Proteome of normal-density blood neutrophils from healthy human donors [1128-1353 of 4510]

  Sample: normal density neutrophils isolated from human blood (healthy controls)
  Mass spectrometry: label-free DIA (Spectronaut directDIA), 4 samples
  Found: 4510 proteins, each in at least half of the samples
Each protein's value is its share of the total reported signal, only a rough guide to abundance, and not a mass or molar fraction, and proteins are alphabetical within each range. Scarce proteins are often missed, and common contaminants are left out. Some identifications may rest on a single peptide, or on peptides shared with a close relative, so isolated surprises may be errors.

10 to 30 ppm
{"symbol": "ACAA2", "name": "3-ketoacyl-CoA thiolase, mitochondrial"}
{"symbol": "ACIN1", "name": "Apoptotic chromatin condensation inducer in the nucleus"}
{"symbol": "ACO2", "name": "Aconitate hydratase, mitochondrial"}
{"symbol": "ACOT8", "name": "Acyl-coenzyme A thioesterase 8"}
{"symbol": "ADK", "name": "Adenosine kinase"}
{"symbol": "ADPGK", "name": "ADP-dependent glucokinase"}
{"symbol": "ADSL", "name": "Adenylosuccinate lyase"}
{"symbol": "AGFG1", "name": "Arf-GAP domain and FG repeat-containing protein 1"}
{"symbol": "AGTRAP", "name": "Type-1 angiotensin II receptor-associated protein"}
{"symbol": "AIFM1", "name": "Apoptosis-inducing factor 1, mitochondrial"}
{"symbol": "ALAD", "name": "Delta-aminolevulinic acid dehydratase"}
{"symbol": "ANKFY1", "name": "Rabankyrin-5"}
{"symbol": "ANKRD13A", "name": "Ankyrin repeat domain-containing protein 13A"}
{"symbol": "AP3D1", "name": "AP-3 complex subunit delta-1"}
{"symbol": "API5", "name": "Apoptosis inhibitor 5"}
{"symbol": "ARF4", "name": "ADP-ribosylation factor 4"}
{"symbol": "ARF5", "name": "ADP-ribosylation factor 5"}
{"symbol": "ARF6", "name": "ADP-ribosylation factor 6"}
{"symbol": "ARHGAP30", "name": "Rho GTPase-activating protein 30"}
{"symbol": "ARHGEF18", "name": "Rho guanine nucleotide exchange factor 18"}
{"symbol": "ARL8A", "name": "ADP-ribosylation factor-like protein 8A"}
{"symbol": "ASCC3", "name": "Activating signal cointegrator 1 complex subunit 3"}
{"symbol": "ASL", "name": "Argininosuccinate lyase"}
{"symbol": "ATAD3C", "name": "ATPase family AAA domain-containing protein 3C"}
{"symbol": "ATP5F1C", "name": "ATP synthase F(1) complex subunit gamma, mitochondrial"}
{"symbol": "ATP5PB", "name": "ATP synthase peripheral stalk subunit b, mitochondrial"}
{"symbol": "ATP6AP1", "name": "V-type proton ATPase subunit S1"}
{"symbol": "ATP6V0A1", "name": "V-type proton ATPase 116 kDa subunit a 1"}
{"symbol": "BMX", "name": "Cytoplasmic tyrosine-protein kinase BMX"}
{"symbol": "BZW1", "name": "eIF5-mimic protein 2"}
{"symbol": "C11orf54", "name": "Ester hydrolase C11orf54"}
{"symbol": "C3", "name": "Complement C3"}
{"symbol": "CACYBP", "name": "Calcyclin-binding protein"}
{"symbol": "CAMK2G", "name": "Calcium/calmodulin-dependent protein kinase type II subunit gamma"}
{"symbol": "CBR1", "name": "Carbonyl reductase [NADPH] 1"}
{"symbol": "CCAR2", "name": "Cell cycle and apoptosis regulator protein 2"}
{"symbol": "CCDC22", "name": "Coiled-coil domain-containing protein 22"}
{"symbol": "CD101", "name": "Immunoglobulin superfamily member 2"}
{"symbol": "CELF2", "name": "CUGBP Elav-like family member 2"}
{"symbol": "CHMP1B", "name": "Charged multivesicular body protein 1b"}
{"symbol": "CHMP2A", "name": "Charged multivesicular body protein 2a"}
{"symbol": "CNP", "name": "2',3'-cyclic-nucleotide 3'-phosphodiesterase"}
{"symbol": "CORO1B", "name": "Coronin-1B"}
{"symbol": "COX6C", "name": "Cytochrome c oxidase subunit 6C"}
{"symbol": "CPT2", "name": "Carnitine O-palmitoyltransferase 2, mitochondrial"}
{"symbol": "CRISPLD2", "name": "Cysteine-rich secretory protein LCCL domain-containing 2"}
{"symbol": "CTSB", "name": "Cathepsin B"}
{"symbol": "CXCR2", "name": "C-X-C chemokine receptor type 2"}
{"symbol": "CYBC1", "name": "Cytochrome b-245 chaperone 1"}
{"symbol": "DAZAP1", "name": "DAZ-associated protein 1"}
{"symbol": "DCPS", "name": "m7GpppX diphosphatase"}
{"symbol": "DDX6", "name": "Probable ATP-dependent RNA helicase DDX6"}
{"symbol": "DEFA3", "name": "Neutrophil defensin 3"}
{"symbol": "DNAJA2", "name": "DnaJ homolog subfamily A member 2"}
{"symbol": "DNAJB11", "name": "DnaJ homolog subfamily B member 11"}
{"symbol": "DNASE1L1", "name": "Deoxyribonuclease-1-like 1"}
{"symbol": "DNM1L", "name": "Dynamin-1-like protein"}
{"symbol": "DSP", "name": "Desmoplakin"}
{"symbol": "ECH1", "name": "Delta(3,5)-Delta(2,4)-dienoyl-CoA isomerase, mitochondrial"}
{"symbol": "EIF2S1", "name": "Eukaryotic translation initiation factor 2 subunit 1"}
{"symbol": "EIF3L", "name": "Eukaryotic translation initiation factor 3 subunit L"}
{"symbol": "EIF4G2", "name": "Eukaryotic translation initiation factor 4 gamma 2"}
{"symbol": "ELAVL1", "name": "ELAV-like protein 1"}
{"symbol": "EML4", "name": "Echinoderm microtubule-associated protein-like 4"}
{"symbol": "ERLIN1", "name": "Erlin-1"}
{"symbol": "ESYT2", "name": "Extended synaptotagmin-2"}
{"symbol": "ETFA", "name": "Electron transfer flavoprotein subunit alpha, mitochondrial"}
{"symbol": "FCGR3A", "name": "Low affinity immunoglobulin gamma Fc region receptor III-A"}
{"symbol": "FH", "name": "Fumarate hydratase, mitochondrial"}
{"symbol": "FKBP3", "name": "Peptidyl-prolyl cis-trans isomerase FKBP3"}
{"symbol": "FPR1", "name": "fMet-Leu-Phe receptor"}
{"symbol": "GCLM", "name": "Glutamate--cysteine ligase regulatory subunit"}
{"symbol": "GET3", "name": "ATPase GET3"}
{"symbol": "GLO1", "name": "Lactoylglutathione lyase"}
{"symbol": "GMPPB", "name": "Mannose-1-phosphate guanylyltransferase catalytic subunit beta"}
{"symbol": "GNB4", "name": "Guanine nucleotide-binding protein subunit beta-4"}
{"symbol": "GOLGA2", "name": "Golgin subfamily A member 2"}
{"symbol": "GOT1", "name": "Aspartate aminotransferase, cytoplasmic"}
{"symbol": "GPAT3", "name": "Glycerol-3-phosphate acyltransferase 3"}
{"symbol": "HARS1", "name": "Histidine--tRNA ligase, cytoplasmic"}
{"symbol": "HDAC1", "name": "Histone deacetylase 1"}
{"symbol": "HK2", "name": "Hexokinase-2"}
{"symbol": "HLA-B", "name": "HLA class I histocompatibility antigen, B alpha chain"}
{"symbol": "HMGA1", "name": "High mobility group protein HMG-I/HMG-Y"}
{"symbol": "HSDL2", "name": "Hydroxysteroid dehydrogenase-like protein 2"}
{"symbol": "HUWE1", "name": "E3 ubiquitin-protein ligase HUWE1"}
{"symbol": "IFI35", "name": "Interferon-induced 35 kDa protein"}
{"symbol": "IFITM3", "name": "Interferon-induced transmembrane protein 3"}
{"symbol": "IMMT", "name": "MICOS complex subunit MIC60"}
{"symbol": "IPO5", "name": "Importin-5"}
{"symbol": "IRAK4", "name": "Interleukin-1 receptor-associated kinase 4"}
{"symbol": "IVD", "name": "Isovaleryl-CoA dehydrogenase, mitochondrial"}
{"symbol": "KARS1", "name": "Lysine--tRNA ligase"}
{"symbol": "KBTBD11", "name": "Kelch repeat and BTB domain-containing protein 11"}
{"symbol": "KHDRBS1", "name": "KH domain-containing, RNA-binding, signal transduction-associated protein 1"}
{"symbol": "KIF1B", "name": "Kinesin-like protein KIF1B"}
{"symbol": "LAMTOR3", "name": "Ragulator complex protein LAMTOR3"}
{"symbol": "LARS1", "name": "Leucine--tRNA ligase, cytoplasmic"}
{"symbol": "LILRB3", "name": "Leukocyte immunoglobulin-like receptor subfamily B member 3"}
{"symbol": "LIMS1", "name": "LIM and senescent cell antigen-like-containing domain protein 1"}
{"symbol": "LITAF", "name": "Lipopolysaccharide-induced tumor necrosis factor-alpha factor"}
{"symbol": "LMAN1", "name": "Protein ERGIC-53"}
{"symbol": "LONP1", "name": "Lon protease homolog, mitochondrial"}
{"symbol": "MAN2C1", "name": "Alpha-mannosidase 2C1"}
{"symbol": "MANBA", "name": "Beta-mannosidase"}
{"symbol": "MANF", "name": "Mesencephalic astrocyte-derived neurotrophic factor"}
{"symbol": "MAPKAPK2", "name": "MAP kinase-activated protein kinase 2"}
{"symbol": "MAPKAPK3", "name": "MAP kinase-activated protein kinase 3"}
{"symbol": "MARK2", "name": "Serine/threonine-protein kinase MARK2"}
{"symbol": "MARS1", "name": "Methionine--tRNA ligase, cytoplasmic"}
{"symbol": "MEFV", "name": "Pyrin"}
{"symbol": "MFSD10", "name": "Major facilitator superfamily domain-containing protein 10"}
{"symbol": "MOB1B/MOB1A", "name": "MOB kinase activator 1B"}
{"symbol": "MTA2", "name": "Metastasis-associated protein MTA2"}
{"symbol": "MX2", "name": "Interferon-induced GTP-binding protein Mx2"}
{"symbol": "MYDGF", "name": "Myeloid-derived growth factor"}
{"symbol": "MYO5A", "name": "Unconventional myosin-Va"}
{"symbol": "NADSYN1", "name": "Glutamine-dependent NAD(+) synthetase"}
{"symbol": "NCSTN", "name": "Nicastrin"}
{"symbol": "NEK9", "name": "Serine/threonine-protein kinase Nek9"}
{"symbol": "NOP56", "name": "Nucleolar protein 56"}
{"symbol": "NUP210", "name": "Nuclear pore membrane glycoprotein 210"}
{"symbol": "NUP214", "name": "Nuclear pore complex protein Nup214"}
{"symbol": "NUP93", "name": "Nuclear pore complex protein Nup93"}
{"symbol": "OAS2", "name": "2'-5'-oligoadenylate synthase 2"}
{"symbol": "OGDH", "name": "2-oxoglutarate dehydrogenase complex component E1"}
{"symbol": "PARP4", "name": "Protein mono-ADP-ribosyltransferase PARP4"}
{"symbol": "PAXX", "name": "Protein PAXX"}
{"symbol": "PCYOX1", "name": "Prenylcysteine oxidase 1"}
{"symbol": "PDCD6", "name": "Programmed cell death protein 6"}
{"symbol": "PECAM1", "name": "Platelet endothelial cell adhesion molecule"}
{"symbol": "PFAS", "name": "Phosphoribosylformylglycinamidine synthase"}
{"symbol": "PHKB", "name": "Phosphorylase b kinase regulatory subunit beta"}
{"symbol": "PIK3CD", "name": "Phosphatidylinositol 4,5-bisphosphate 3-kinase catalytic subunit delta isoform"}
{"symbol": "PLAUR", "name": "Urokinase plasminogen activator surface receptor"}
{"symbol": "PLPBP", "name": "Pyridoxal phosphate homeostasis protein"}
{"symbol": "POTEI", "name": "POTE ankyrin domain family member I"}
{"symbol": "PPIL1", "name": "Peptidyl-prolyl cis-trans isomerase-like 1"}
{"symbol": "PPP2R1B", "name": "Serine/threonine-protein phosphatase 2A 65 kDa regulatory subunit A beta isoform"}
{"symbol": "PPP2R2A", "name": "Serine/threonine-protein phosphatase 2A 55 kDa regulatory subunit B alpha isoform"}
{"symbol": "PPP6R1", "name": "Serine/threonine-protein phosphatase 6 regulatory subunit 1"}
{"symbol": "PRDX2", "name": "Peroxiredoxin-2"}
{"symbol": "PRKAA1", "name": "5'-AMP-activated protein kinase catalytic subunit alpha-1"}
{"symbol": "PRPSAP1", "name": "Phosphoribosyl pyrophosphate synthase-associated protein 1"}
{"symbol": "PSAP", "name": "Prosaposin"}
{"symbol": "PSMC4", "name": "26S proteasome regulatory subunit 6B"}
{"symbol": "PSMD12", "name": "26S proteasome non-ATPase regulatory subunit 12"}
{"symbol": "PSMD5", "name": "26S proteasome non-ATPase regulatory subunit 5"}
{"symbol": "PSMD9", "name": "26S proteasome non-ATPase regulatory subunit 9"}
{"symbol": "PSPC1", "name": "Paraspeckle component 1"}
{"symbol": "PTPA", "name": "Serine/threonine-protein phosphatase 2A activator"}
{"symbol": "QARS1", "name": "Glutamine--tRNA ligase"}
{"symbol": "RAB22A", "name": "Ras-related protein Rab-22A"}
{"symbol": "RANBP2", "name": "E3 SUMO-protein ligase RanBP2"}
{"symbol": "RASGRP2", "name": "RAS guanyl-releasing protein 2"}
{"symbol": "RASGRP4", "name": "RAS guanyl-releasing protein 4"}
{"symbol": "RBM8A", "name": "RNA-binding protein 8A"}
{"symbol": "RDH11", "name": "Retinol dehydrogenase 11"}
{"symbol": "RO60", "name": "RNA-binding protein RO60"}
{"symbol": "RPA1", "name": "Replication protein A 70 kDa DNA-binding subunit"}
{"symbol": "RPL10", "name": "Large ribosomal subunit protein uL16"}
{"symbol": "RPL10A", "name": "Large ribosomal subunit protein uL1"}
{"symbol": "RPL13A", "name": "Large ribosomal subunit protein uL13"}
{"symbol": "RPL22", "name": "Large ribosomal subunit protein eL22"}
{"symbol": "RPL23A", "name": "Large ribosomal subunit protein uL23"}
{"symbol": "RPL26", "name": "Large ribosomal subunit protein uL24"}
{"symbol": "RPL5", "name": "Large ribosomal subunit protein uL18"}
{"symbol": "RPL8", "name": "Large ribosomal subunit protein uL2"}
{"symbol": "RPLP2", "name": "Large ribosomal subunit protein P2"}
{"symbol": "RPS12", "name": "Small ribosomal subunit protein eS12"}
{"symbol": "RPS13", "name": "Small ribosomal subunit protein uS15"}
{"symbol": "RPS14", "name": "Small ribosomal subunit protein uS11"}
{"symbol": "RPS19", "name": "Small ribosomal subunit protein eS19"}
{"symbol": "RPS20", "name": "Small ribosomal subunit protein uS10"}
{"symbol": "RPS23", "name": "Small ribosomal subunit protein uS12"}
{"symbol": "RPS5", "name": "Small ribosomal subunit protein uS7"}
{"symbol": "RPS7", "name": "Small ribosomal subunit protein eS7"}
{"symbol": "RRAGA", "name": "Ras-related GTP-binding protein A"}
{"symbol": "RRAGC", "name": "Ras-related GTP-binding protein C"}
{"symbol": "RUFY1", "name": "RUN and FYVE domain-containing protein 1"}
{"symbol": "SAMHD1", "name": "Deoxynucleoside triphosphate triphosphohydrolase SAMHD1"}
{"symbol": "SEPTIN5", "name": "Septin-5"}
{"symbol": "SET", "name": "Protein SET"}
{"symbol": "SF1", "name": "Splicing factor 1"}
{"symbol": "SF3A1", "name": "Splicing factor 3A subunit 1"}
{"symbol": "SLC16A3", "name": "Monocarboxylate transporter 4"}
{"symbol": "SMARCA5", "name": "SWI/SNF-related matrix-associated actin-dependent regulator of chromatin subfamily A member 5"}
{"symbol": "SNRPA", "name": "U1 small nuclear ribonucleoprotein A"}
{"symbol": "SNRPD1", "name": "Small nuclear ribonucleoprotein Sm D1"}
{"symbol": "SNRPE", "name": "Small nuclear ribonucleoprotein E"}
{"symbol": "SNU13", "name": "NHP2-like protein 1"}
{"symbol": "SNX2", "name": "Sorting nexin-2"}
{"symbol": "SPATA13", "name": "Spermatogenesis-associated protein 13"}
{"symbol": "SRGN", "name": "Serglycin"}
{"symbol": "SRI", "name": "Sorcin"}
{"symbol": "SRSF6", "name": "Serine/arginine-rich splicing factor 6"}
{"symbol": "STING1", "name": "Stimulator of interferon genes protein"}
{"symbol": "STT3B", "name": "Dolichyl-diphosphooligosaccharide--protein glycosyltransferase subunit STT3B"}
{"symbol": "STX3", "name": "Syntaxin-3"}
{"symbol": "STXBP5", "name": "Syntaxin-binding protein 5"}
{"symbol": "SULT1B1", "name": "Sulfotransferase 1B1"}
{"symbol": "SYPL1", "name": "Synaptophysin-like protein 1"}
{"symbol": "TAF15", "name": "TATA-binding protein-associated factor 2N"}
{"symbol": "THYN1", "name": "Thymocyte nuclear protein 1"}
{"symbol": "TIMP2", "name": "Metalloproteinase inhibitor 2"}
{"symbol": "TLR2", "name": "Toll-like receptor 2"}
{"symbol": "TMED9", "name": "Transmembrane emp24 domain-containing protein 9"}
{"symbol": "TMEM33", "name": "Transmembrane protein 33"}
{"symbol": "TMEM63A", "name": "Mechanosensitive cation channel TMEM63A"}
{"symbol": "TNFAIP8L2", "name": "Tumor necrosis factor alpha-induced protein 8-like protein 2"}
{"symbol": "TP53RK", "name": "EKC/KEOPS complex subunit TP53RK"}
{"symbol": "TRIM21", "name": "E3 ubiquitin-protein ligase TRIM21"}
{"symbol": "TSG101", "name": "Tumor susceptibility gene 101 protein"}
{"symbol": "TTR", "name": "Transthyretin"}
{"symbol": "TXNDC17", "name": "Thioredoxin domain-containing protein 17"}
{"symbol": "TXNL1", "name": "Thioredoxin-like protein 1"}
{"symbol": "UBA7", "name": "Ubiquitin-like modifier-activating enzyme 7"}
{"symbol": "UBE2D2", "name": "Ubiquitin-conjugating enzyme E2 D2"}
{"symbol": "UCHL3", "name": "Ubiquitin carboxyl-terminal hydrolase isozyme L3"}
{"symbol": "UPF1", "name": "Regulator of nonsense transcripts 1"}
{"symbol": "USP7", "name": "Ubiquitin carboxyl-terminal hydrolase 7"}
{"symbol": "VAMP7", "name": "Vesicle-associated membrane protein 7"}
{"symbol": "VPS11", "name": "Vacuolar protein sorting-associated protein 11 homolog"}
{"symbol": "VPS33A", "name": "Vacuolar protein sorting-associated protein 33A"}
{"symbol": "VSIR", "name": "V-type immunoglobulin domain-containing suppressor of T-cell activation"}
{"symbol": "WASHC5", "name": "WASH complex subunit 5"}